== ERG10 (Acetyl-CoA acetyltransferase) in Saccharomyces cerevisiae [P41338] ==

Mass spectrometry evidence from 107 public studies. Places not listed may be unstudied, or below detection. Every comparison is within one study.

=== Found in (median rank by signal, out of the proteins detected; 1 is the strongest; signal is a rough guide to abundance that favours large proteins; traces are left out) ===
* meiotic cells — no. 37 of 2600 (1 study)
* cultured cells — no. 200 of 2800 (96 studies, middle half 150 to 260)
* colonies — no. 330 of 2500 (1 study)
* yeast bread (Triticum aestivum with Saccharomyces cerevisiae) — no. 720 of 1400 (1 study)

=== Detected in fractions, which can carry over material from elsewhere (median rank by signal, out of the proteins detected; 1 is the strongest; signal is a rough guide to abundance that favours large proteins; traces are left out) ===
* cultured cells, soluble fraction — no. 150 of 2200 (4 studies, 110 to 210)
* cultured cells, cytosol — no. 210 of 2600 (1 study)
* cultured cells, monosome fraction F1 — no. 170 of 1000 (1 study)
* cultured cells, polysome fraction F2 (disomes) — no. 190 of 920 (1 study)
* cultured cells, insoluble fraction — no. 380 of 3000 (2 studies, 320 to 440)
* cultured cells, polysome fraction F3 — no. 200 of 840 (1 study)
* cultured cells, polysome fraction F4 — no. 220 of 810 (1 study)
* cultured cells, nucleus — no. 500 of 3300 (1 study)
* cultured cells, 24,000 g pellet — no. 520 of 3400 (1 study)
* cultured cells, 12,000 g pellet — no. 610 of 3600 (1 study)
* cultured cells, 1,000 g pellet — no. 680 of 3900 (1 study)
* cultured cells, 3,000 g pellet — no. 700 of 3900 (1 study)
* cultured cells, vacuoles — no. 460 of 1600 (2 studies, 350 to 570)
* cultured cells, 78,000 g pellet — no. 620 of 2800 (1 study)
* cultured cells, 6,000 g pellet — no. 820 of 4000 (1 study)
* cultured cells, mitochondria — no. 860 of 3300 (2 studies, 540 to 1200)

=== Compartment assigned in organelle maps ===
* cytosol — yeast cells

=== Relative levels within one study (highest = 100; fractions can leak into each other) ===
* fractions of cultured cells: whole 100, crude membranes 20, carbonate-washed membranes 7, ER membranes, Rtn1 immunoisolation 3
* fractions of cultured cells: 100 kDa filter retentate 100, 50 kDa filter retentate 83, 30 kDa filter retentate 2
* fractions of cultured cells: cytosol 100, 3,000 g pellet 25, 1,000 g pellet 24, 24,000 g pellet 22, down to 78,000 g pellet 14

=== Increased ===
* tunicamycin (4 h) vs untreated [wild-type Saccharomyces cerevisiae cells grown in SCD medium]: 1.5-fold (n=4)
* nitrogen limitation (C/N 50) vs carbon limitation [Saccharomyces cerevisiae chemostat cultures at dilution rate 0.2 per hour]: 4.1-fold (n=2)
* nitrogen limitation (C/N 115) vs carbon limitation [Saccharomyces cerevisiae chemostat cultures at dilution rate 0.2 per hour]: 4.3-fold (n=2)
* Hsf1 depletion with Msn2/Msn4 deletion vs wild type, at 37 °C for 60 min [Saccharomyces cerevisiae cells]: 1.5-fold (n=2)
* Hsf1 depletion with Msn2/Msn4 deletion vs wild type, at 42 °C for 60 min [Saccharomyces cerevisiae cells]: 2.3-fold (n=3)
* desiccated and rehydrated soluble fraction vs total lysate [clarified lysate of Saccharomyces cerevisiae BY4742 cells from log-phase culture]: 1.9-fold (n=3)

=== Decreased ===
* 0.45 mM H2O2 (15 min) vs untreated, monosome fraction [sucrose gradient fractions of formaldehyde-crosslinked cytoplasmic extracts from Saccharomyces cerevisiae BY4741 cells]: 2.2-fold (n=4)
* 10 mM 3-AT (15 min) vs untreated, monosome fraction [sucrose gradient fractions of formaldehyde-crosslinked cytoplasmic extracts from Saccharomyces cerevisiae BY4741 cells]: 1.9-fold (n=4)

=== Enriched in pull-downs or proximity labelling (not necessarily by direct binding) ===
* GFP-Psf2 pull-down vs untagged control, hydroxyurea-arrested S phase [anti-GFP pull-downs from Saccharomyces cerevisiae cells]: 2.2-fold (n=3)

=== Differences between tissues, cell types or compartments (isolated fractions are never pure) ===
* pellet vs supernatant fraction, unstressed [high-speed sedimentation fractions of cross-linked lysate of Saccharomyces cerevisiae cells expressing Myc-tagged Tpk3]: 11-fold lower (n=3)
* Elo3-isolated ER membranes vs whole cell lysate [Saccharomyces cerevisiae cells expressing Elo3 bait grown in SCD complete medium]: 4.5-fold lower (n=3)
* Rtn1-isolated ER membranes vs whole cell lysate [Saccharomyces cerevisiae cells expressing Rtn1 bait grown in SCD complete medium]: 3.5-fold lower (n=3)